== S1PR2 – Sphingosine 1-phosphate receptor 2, Homo sapiens [O95136] ==

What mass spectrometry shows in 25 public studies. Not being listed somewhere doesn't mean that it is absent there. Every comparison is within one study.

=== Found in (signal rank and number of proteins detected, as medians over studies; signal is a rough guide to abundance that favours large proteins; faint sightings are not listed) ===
* temporal artery	rank 2100 of 4200 (1 study)
* IMR-90 cells	rank 3600 of 7500 (1 study)
* cultured adipocytes	rank 3400 of 6000 (1 study)
* occipital artery	rank 2900 of 4200 (1 study)
* hepatic stellate cells	rank 3900 of 6400 (1 study)
* breast	rank 4500 of 7300 (1 study)
* MDA-MB-468 cells	rank 5900 of 11000 (1 study)
* thoracic aorta	rank 4800 of 6800 (1 study)
* LS180 cells	rank 7500 of 11000 (1 study)
* iPSC-derived cardiomyocytes	rank 7700 of 11000 (1 study)

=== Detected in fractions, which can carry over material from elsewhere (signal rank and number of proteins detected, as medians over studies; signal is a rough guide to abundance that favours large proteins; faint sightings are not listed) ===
* BJAB cells, cell surface	rank 150 of 940 (1 study)
* AMO-1 cells, cell surface	rank 710 of 3400 (1 study)

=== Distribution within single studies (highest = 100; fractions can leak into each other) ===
* MN-60 cells 100, CCRF-SB cells 87, COG-LL-356h cells 30, MHH-CALL-4 cells 23, down to KARPAS-45 cells 5

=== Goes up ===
* human ASC/TERT1 adipose-derived mesenchymal stem cells carrying an empty vector; osteogenic induction for 14 days vs growth medium (day 0), mock control cells: 2.6-fold (n=3)
* brain microvessels isolated from post-mortem human cortex; development group (neonates and infants) vs children and adults: 4.4-fold (n=10)
* proliferative early-passage human IMR90 lung fibroblasts; DMAG-17 (3 days) vs untreated: 1.6-fold (n=3)
* human Ff-I01 iPSCs differentiated into hepatocyte-like cells in 2D culture; day 13 of differentiation vs day 0 iPSCs: 2.2-fold (n=3)
* human Ff-I01 iPSCs differentiated into hepatocyte-like cells in 2D culture; day 17 of differentiation vs day 0 iPSCs: 4.4-fold (n=2)
* in vitro differentiated human SGBS adipocytes; 10 µM TBBPA vs DMSO (8 days): 1.8-fold (n=4)

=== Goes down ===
* surgically resected breast tissue from patients with triple-negative breast cancer; triple-negative breast tumor vs matched adjacent non-tumor tissue: 3.1-fold (n=9)
* adipocytes differentiated in culture from stromal vascular fraction cells of human subcutaneous adipose tissue; rosiglitazone vs solvent control: 2.1-fold (n=7)
* human induced pluripotent stem cells 201B7 vs human dermal fibroblasts HDF1388 in culture; iPSC 201B7 vs parental dermal fibroblasts: 4.8-fold (n=3)
* early-stage non-small cell lung cancer tumours; large cell neuroendocrine carcinoma vs adenocarcinoma: 1.3-fold (n=10)
* trophoblast organoids derived from human trophoblast stem cells; BAP1 overexpression vs control: 1.6-fold (n=3)

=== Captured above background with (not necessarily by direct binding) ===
* cell surface of human 293T cells; biotinylated glycoproteins vs non-biotinylated background, parental cells: quantified only in PAR surface (n=4)

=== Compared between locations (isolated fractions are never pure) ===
* Homo sapiens cell surface; RS4;11 B-ALL cells vs EBV B lymphoblastoid cells: quantified only in EBV B cells (n=3)

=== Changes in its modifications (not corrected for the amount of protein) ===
* S333 phosphorylation (O95136): human NCI-H358 lung cancer cells; MRTX1257 (72 h) vs DMSO: 2.6-fold higher (n=4)
* S333 phosphorylation (O95136): human pluripotent stem cells differentiating into cerebral organoids; 4 days vs 0 min of differentiation: 2.1-fold higher (n=4)
* S333 phosphorylation (O95136): human pluripotent stem cells differentiating into cerebral organoids; 8 days vs 0 min of differentiation: 2.1-fold higher (n=4)
* S343 phosphorylation (O95136): human BL-2 Burkitt lymphoma cells; 30 min anti-IgM stimulation vs unstimulated, both with DMSO solvent: 1.5-fold higher (n=2)
* S343 phosphorylation (O95136): human cardiac myocytes (HCM) in culture; 10% serum (10 min) vs untreated: 3-fold higher (n=4)
* S343 phosphorylation (O95136): human ML-1 cells; 10% serum (10 min) vs untreated: 54-fold higher (n=4)
* T351 phosphorylation (O95136): human cardiac myocytes (HCM) in culture; 10% serum (10 min) vs untreated: 1.8-fold lower (n=4)